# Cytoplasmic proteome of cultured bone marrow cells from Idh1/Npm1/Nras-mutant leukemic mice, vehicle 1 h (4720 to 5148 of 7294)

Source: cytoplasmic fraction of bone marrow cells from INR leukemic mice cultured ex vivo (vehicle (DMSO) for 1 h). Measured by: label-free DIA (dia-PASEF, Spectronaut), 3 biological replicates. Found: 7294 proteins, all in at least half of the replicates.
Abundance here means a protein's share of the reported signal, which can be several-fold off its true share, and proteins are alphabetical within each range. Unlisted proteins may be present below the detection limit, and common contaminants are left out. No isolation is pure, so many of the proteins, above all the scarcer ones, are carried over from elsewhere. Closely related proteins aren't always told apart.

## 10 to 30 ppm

| gene | annotated in |
| --- | --- |
| Eps8 | cytoplasm and cell cortex |

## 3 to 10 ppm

| gene | annotated in |
| --- | --- |
| Abcb1b | cell membrane and apical cell membrane |
| Abcd3 | peroxisome |
| Acads | mitochondrion |
| Acox3 | peroxisome |
| Acss1 | mitochondrion |
| Adgre1 | cell membrane |
| Aen | nucleus and nucleolus |
| Aff1 | nucleus |
| Aggf1 | cytoplasm and secreted |
| Agtpbp1 | cytoplasm and cytosol |
| Ahctf1 | chromosome and centromere |
| Aifm2 | lipid droplet and cell membrane |
| Ak1 | cytoplasm |
| Akirin2 | nucleus and cytoplasm |
| Aldh18a1 | mitochondrion |
| Alkbh4 | cytoplasm and nucleus |
| Amz2 |  |
| Ankib1 |  |
| Ankrd40 |  |
| Ano6 | cell membrane |
| Anxa8 |  |
| Aoah | secreted and cytoplasmic vesicle |
| Aplf | nucleus and chromosome |
| Apoa1 | secreted |
| Appbp2 | nucleus and cytoplasm |
| Arap2 | cytoplasm |
| Arhgap10 | cytoplasm and perinuclear region |
| Arhgap11a | nucleus |
| Ark2n | nucleus |
| Arl2bp | cytoplasm and mitochondrion |
| Armc7 |  |
| Atf2 | nucleus and cytoplasm |
| Atg10 | cytoplasm |
| Atg16l2 | cytoplasm and cytosol |
| Atl3 | endoplasmic reticulum |
| Atn1 | cytoplasm and perinuclear region |
| Atp1b1 | cell membrane and apical cell membrane |
| Atp2b4 | membrane and cell projection |
| Atp2c1 | Golgi |
| Atp5f1e | mitochondrion |
| Atp5pb | mitochondrion |
| Atp5pd | mitochondrion |
| Atp6v0a1 | cytoplasmic vesicle and clathrin-coated vesicle membrane |
| Atp6v0c | cytoplasmic vesicle and clathrin-coated vesicle membrane |
| Atxn1l | nucleus and cell projection |
| Aurka | cytoplasm and cytoskeleton |
| B4galt1 | Golgi and cell membrane |
| Bach1 | nucleus |
| Bcl2l1 | mitochondrion and nucleus |
| Bicra | nucleus |
| Blm | nucleus |
| Borcs8 | lysosome |
| Brd1 | nucleus and chromosome |
| Brd8 | nucleus |
| Brms1l | nucleus |
| Brpf3 | nucleus |
| Btbd9 |  |
| Cbr3 | cytoplasm |
| Cbx8 | nucleus and chromosome |
| Ccdc82 |  |
| Ccr2 | cell membrane |
| Cd28 | cell membrane |
| Cd300a | cell membrane |
| Cd84 | cell membrane |
| Cd86 | cell membrane |
| Cdca5 | nucleus and chromosome |
| Cdh17 | cell membrane |
| Cdpf1 |  |
| Cdyl2 | nucleus |
| Cebpa | nucleus and nucleolus |
| Cenpa | nucleus and chromosome |
| Cenpo | nucleus and chromosome |
| Cep131 | cytoplasm and cytoskeleton |
| Cep250 | cytoplasm and perinuclear region |
| Cers2 | endoplasmic reticulum |
| Chad | secreted and extracellular space |
| Chn2 | membrane |
| Ckap2 | cytoplasm and cytoskeleton |
| Ckmt2 | mitochondrion |
| Clspn | nucleus |
| Clybl | mitochondrion |
| Cnot6 | cytoplasm and nucleus |
| Cnpy4 | secreted |
| Col1a2 | secreted and extracellular space |
| Cox19 | cytoplasm and cytosol |
| Cox5b | mitochondrion |
| Cox6b1 | mitochondrion |
| Cox7c | mitochondrion |
| Crbn | cytoplasm and nucleus |
| Crlf2 | cell membrane and secreted |
| Csnk1g3 | cytoplasm |
| Cyb5r3 | endoplasmic reticulum and mitochondrion |
| Cybc1 | endoplasmic reticulum |
| Cyc1 | mitochondrion |
| Dapk3 | nucleus and pml body |
| Dbn1 | cytoplasm and cell projection |
| Dcaf10 |  |
| Dcaf15 |  |
| Dclre1c | nucleus |
| Ddx10 | cytoplasm and nucleus |
| Ddx31 | nucleus and nucleolus |
| Ddx59 | cytoplasm and nucleus |
| Dennd1c | cytoplasm and cytosol |
| Derpc | nucleus |
| Dgka | cytoplasm and cytosol |
| Dgkd | cell membrane and membrane |
| Dhrs1 | endoplasmic reticulum |
| Dip2a | cell membrane and mitochondrion |
| Dnajc6 | cytoplasmic vesicle and clathrin-coated vesicle |
| Dnm3 | cytoplasm and cytoskeleton |
| Dpep2 | membrane |
| Dtx2 | cytoplasm and nucleus |
| Dync2i2 | cytoplasm and cytoskeleton |
| Eaf1 | nucleus and cajal body |
| Eef1a2 | endoplasmic reticulum |
| Eeig2 |  |
| Eif2ak4 | cytoplasm |
| Elp6 | cytoplasm and nucleus |
| Epb41l1 | cytoplasm and cytoskeleton |
| Espl1 | cytoplasm and nucleus |
| Fam117a |  |
| Fam133b |  |
| Fam177a1 |  |
| Fam193a |  |
| Fam76a |  |
| Fan1 | nucleus |
| Fancd2 | nucleus |
| Fbxl3 | nucleus and cytoplasm |
| Fbxo21 |  |
| Fbxo9 | cytoplasm |
| Fbxw8 | cytoplasm and perinuclear region |
| Fem1b | cytoplasm and nucleus |
| Fhip1b |  |
| Fhip2b |  |
| Fkbp1b | cytoplasm and sarcoplasmic reticulum |
| Fkbp8 | mitochondrion |
| Fmod | secreted and extracellular space |
| Fra10ac1 | nucleus |
| Gatad2b | nucleus and chromosome |
| Gbp5 | cytoplasmic vesicle membrane and Golgi |
| Gdpgp1 | cytoplasm |
| Gimap4 | cytoplasm and cytosol |
| Gmnn | cytoplasm and nucleus |
| Golga4 | cytoplasm and Golgi |
| Gon4l | nucleus |
| Gon7 | nucleus |
| Gpatch4 |  |
| Gpbp1 | nucleus |
| Gpd1 | cytoplasm |
| Grap | membrane and synapse |
| Grk5 | cytoplasm and nucleus |
| Grsf1 | mitochondrion |
| Gtf2h1 | nucleus |
| Gzmf | cytolytic granule |
| H2-Q7 | membrane |
| H2bc26/H2bu2 | nucleus and chromosome |
| H3-5/H3-3a | nucleus and chromosome |
| Hace1 | Golgi and cytoplasm |
| Hacl1 | peroxisome |
| Hadhb | mitochondrion and endoplasmic reticulum |
| Hdac5 | nucleus and cytoplasm |
| Hdac7 | nucleus and cytoplasm |
| Hhex | nucleus and nuclear body |
| Hjurp | nucleus and nucleolus |
| Hm13 | endoplasmic reticulum and membrane |
| Hmces | chromosome |
| Hmg20b | nucleus and chromosome |
| Homer1 | cytoplasm and postsynaptic density |
| Hook2 | cytoplasm and cytoskeleton |
| Hps1 |  |
| Hpx | secreted |
| Hus1 | nucleus and cytoplasm |
| Icoslg | cell membrane |
| Ift140 | cytoplasm and cytoskeleton |
| Immt | mitochondrion |
| Ino80c | nucleus |
| Ints14 | nucleus |
| Ip6k1 | cytoplasm and nucleus |
| Irf2 | nucleus |
| Isg20 | nucleus and nucleolus |
| Isg20l2 | nucleus and nucleolus |
| Itga6 | cell membrane |
| Itm2b | Golgi and cell membrane |
| Itpr1 | endoplasmic reticulum and cytoplasmic vesicle |
| Jade2 |  |
| Jak2 | endomembrane system and cytoplasm |
| Jup | cell junction and adherens junction |
| Kansl1 | nucleus and chromosome |
| Kat5 | nucleus and chromosome |
| Kdm2b | nucleus and nucleolus |
| Kdm5a | nucleus and nucleolus |
| Kdm6a | nucleus |
| Kdm8 | nucleus and chromosome |
| Khk |  |
| Kif21a | cytoplasm and cytoskeleton |
| Kif23 | nucleus and cytoplasm |
| Kif3a | cytoplasm and cytoskeleton |
| Kifap3 |  |
| Klhl11 |  |
| Kmt2d | nucleus |
| Kynu | cytoplasm and cytosol |
| Lamtor1 | lysosome and late endosome membrane |
| Lats1 | cytoplasm and cytoskeleton |
| Lcmt2 |  |
| Lin54 | nucleus |
| Llgl1 | early endosome membrane and Golgi |
| Lonp1 | mitochondrion |
| Lpin1 | mitochondrion and cytoplasm |
| Lrp1 | cell membrane and membrane |
| LRWD1 | nucleus and chromosome |
| Lsm11 | nucleus |
| Mad2l1bp | nucleus and nucleoplasm |
| Man2a1 | Golgi |
| Map3k11 | cytoplasm and cytoskeleton |
| Map3k8 | cytoplasm |
| Map4k2 | cytoplasm and basolateral cell membrane |
| Mast4 | cytoplasm |
| Mcm9 | nucleus and chromosome |
| Med11 | nucleus |
| Med16 | nucleus |
| Med23 | nucleus |
| Med24 | nucleus |
| Med25 | nucleus |
| Med28 | nucleus and cytoplasm |
| Med8 | nucleus |
| Mib2 | cytoplasm and endosome |
| Mief1 | mitochondrion |
| Mink1 | cytoplasm and postsynaptic density |
| Mob3c |  |
| Mon1a |  |
| Mrpl13 | mitochondrion |
| Mrpl24 | mitochondrion |
| Ms4a6c | membrane |
| Msantd2 |  |
| Msl1 | nucleus and nucleoplasm |
| Mtarc2 | mitochondrion and peroxisome |
| Mtcl2 | secreted and cytoplasm |
| Mthfsd |  |
| Mtmr4 | early endosome membrane and recycling endosome membrane |
| Mtrr | cytoplasm |
| Mus81 | nucleus and nucleolus |
| Myof | cell membrane and nucleus |
| N4bp3 | cytoplasmic vesicle and cell projection |
| Naa11 | cytoplasm and nucleus |
| Naa80 | cytoplasm and cytosol |
| Nadsyn1 |  |
| Narf | nucleus |
| Nbr1 | cytoplasm and cytoplasmic vesicle |
| Ncln | endoplasmic reticulum |
| Ncoa5 | nucleus |
| Ncoa7 | nucleus |
| Ndel1 | cytoplasm and cytoskeleton |
| Ndufs1 | mitochondrion |
| Neil1 | cytoplasm and cytoskeleton |
| Nepro | nucleus and nucleolus |
| Nfkbib | cytoplasm and nucleus |
| Nktr | cell membrane |
| Nme3 | mitochondrion and cytoplasm |
| Nmnat3 | mitochondrion |
| Noc3l | nucleus and nucleolus |
| Nomo1 | endoplasmic reticulum |
| Nsl1 | nucleus and chromosome |
| Nsmce1 | nucleus and chromosome |
| Nudt22 |  |
| Ociad1 | endosome |
| Otud7b | cytoplasm and nucleus |
| Parp8 |  |
| Patz1 | nucleus |
| Pcyox1 | lysosome |
| Pde4a | cytoplasm and cytosol |
| Peak1 | cytoplasm and cytoskeleton |
| Pgam2 |  |
| Phc2 | nucleus |
| Phip | nucleus |
| Pinx1 | nucleus and nucleolus |
| Pmpca | mitochondrion |
| Poc5 | cytoplasm and cytoskeleton |
| Polr2f | nucleus and nucleolus |
| Pop5 | nucleus and nucleolus |
| Pop7 | nucleus and nucleolus |
| Ppfibp1 | cytoplasm and cell cortex |
| Prepl | cytoplasm and cytosol |
| Proser1 |  |
| Prr5 |  |
| Prx | cell membrane and cell junction |
| Psd3 | cell membrane and cell projection |
| Q9CRW3 |  |
| Q9D9H8 | mitochondrion |
| Rab22a | endosome membrane and cell membrane |
| Rad17 | nucleus and chromosome |
| Rad18 | nucleus and cytoplasm |
| Rad51c | nucleus and cytoplasm |
| Rad54l2 | nucleus |
| Rc3h1 | cytoplasm and p-body |
| Rcan1 |  |
| Rccd1 | chromosome |
| Repin1 | nucleus and cytoplasm |
| Rflnb | cytoplasm and cytoskeleton |
| Rfx1 | nucleus |
| Rgp1 | cytoplasm and cytosol |
| Ric1 | cytoplasm and cytosol |
| Rit1 | cell membrane |
| Rmc1 | lysosome and late endosome membrane |
| Rmi2 | nucleus |
| Rnaseh1 | cytoplasm |
| Rnf10 | cytoplasm and nucleus |
| rp9 | nucleus |
| Rpap2 | cytoplasm and nucleus |
| Rpp14 | nucleus and nucleolus |
| Rprd1a | nucleus |
| Rpusd1 |  |
| Rrn3 | nucleus and nucleolus |
| Rsbn1 | nucleus |
| Rtn3 | endoplasmic reticulum and Golgi |
| Rubcn | late endosome and lysosome |
| Rufy2 | nucleus |
| Rwdd2b |  |
| Samtor |  |
| Sanbr |  |
| Sec61a1 | endoplasmic reticulum |
| Sec61g | endoplasmic reticulum |
| Sema4a | cell membrane |
| Septin5 | cytoplasm and cytoskeleton |
| Sesn2 | cytoplasm |
| Setd1b | nucleus and chromosome |
| Setx | nucleus and nucleoplasm |
| Sfxn1 | mitochondrion |
| Sfxn3 | mitochondrion |
| Sgsm3 | cytoplasm |
| Sh2b3 |  |
| Shpk | cytoplasm |
| Shprh |  |
| Sik2 | cytoplasm |
| Sin3b | nucleus |
| Slc12a6 | cell membrane and basolateral cell membrane |
| Slc16a10 | cell membrane and basolateral cell membrane |
| Slc28a2 | membrane and apicolateral cell membrane |
| Slc29a1 | basolateral cell membrane and apical cell membrane |
| Slc2a1 | cell membrane and photoreceptor inner segment |
| Slc30a7 | Golgi and cytoplasmic vesicle |
| Slc6a6 | cell membrane |
| Slfn8 | cytoplasm |
| Smad3 | cytoplasm and nucleus |
| Snap47 | endomembrane system and cytoplasm |
| Sp1 | nucleus and cytoplasm |
| Spdl1 | cytoplasm and cytoskeleton |
| Spen | nucleus |
| Spidr | nucleus |
| Spout1 | cytoplasm and cytoskeleton |
| Spsb2 | cytoplasm and cytosol |
| Sptlc1 | endoplasmic reticulum |
| Ss18 | nucleus |
| Ssbp1 | mitochondrion |
| Stt3a | endoplasmic reticulum |
| Stx4 | cell membrane and cell projection |
| Stxbp3 | cytoplasm and cytosol |
| Sucla2 | mitochondrion |
| Sufu | cytoplasm and nucleus |
| Sun2 | nucleus and endosome membrane |
| Szt2 | lysosome and peroxisome |
| Taf2 | nucleus |
| Taf5l | nucleus |
| Taf7 | nucleus |
| Taf8 | nucleus and cytoplasm |
| Tango2 | cytoplasm and mitochondrion |
| Taok2 | cytoplasmic vesicle membrane and cytoplasm |
| Tap2 | endoplasmic reticulum |
| Tbrg4 | mitochondrion |
| Tcn2 | secreted |
| Tcp11l2 | cytoplasm and cytoskeleton |
| Tgfb1 | secreted and extracellular space |
| Thy1 | cell membrane |
| Timm10b | mitochondrion |
| Tmem30a | membrane and cell membrane |
| Tmx3 | endoplasmic reticulum |
| Tnrc6a | cytoplasm and p-body |
| Tomm70 | mitochondrion |
| Tor1aip1 | nucleus |
| Tprn | cell projection and stereocilium |
| Traf7 | cytoplasmic vesicle and cytoplasm |
| Trem3 | cell membrane |
| Triap1 | mitochondrion |
| Trim11 | cytoplasm and nucleus |
| Trim12a | cytoplasm |
| Trim27 | nucleus and cytoplasm |
| Trim41 | cytoplasm and nucleus |
| Trit1 | mitochondrion and cytoplasm |
| Tsc22d2 |  |
| Tsr3 | cytoplasm |
| Tstd2 |  |
| Ttl |  |
| Ttpal |  |
| Ube2q2 | cytoplasm |
| Ube2t | nucleus |
| Ube3d | cytoplasm |
| Uqcrc2 | mitochondrion |
| Urgcp | cytoplasm and nucleus |
| Usp40 |  |
| Utp3 | nucleus and nucleolus |
| Utp6 | nucleus and nucleolus |
| Uvssa | chromosome |
| Vamp3 | early endosome membrane and recycling endosome membrane |
| Vamp7 | cytoplasmic vesicle and secretory vesicle membrane |
| Vcpkmt | cytoplasm |
| Vma21 | endoplasmic reticulum and cytoplasmic vesicle |
| Vps13b | recycling endosome membrane and cytoplasmic vesicle |
| Vti1a | Golgi |
| Vti1b | early endosome membrane and late endosome membrane |
| Wasl | cytoplasm and cytoskeleton |
| Wdr62 | nucleus and cytoplasm |
| Wdr89 |  |
| Xrcc6 | nucleus and chromosome |
| Yipf3 | cell membrane and Golgi |
| Yipf4 | Golgi |
| Yy1 | nucleus and cytoplasm |
| Zbed3 | cytoplasm and membrane |
| Zbtb7b | nucleus |
| Zc2hc1a |  |
| Zfp809 | nucleus |
| Zfp91 | nucleus |
| Zftraf1 | cytoplasm and perinuclear region |
| Zfyve1 | Golgi and endoplasmic reticulum |
| Zfyve16 | cytoplasm and early endosome membrane |
| Zmiz2 | nucleus |
| Zmym4 |  |
| Znf277 | nucleus and cytoplasm |
| Znf281 | nucleus |
| Znf746 | cytoplasm and nucleus |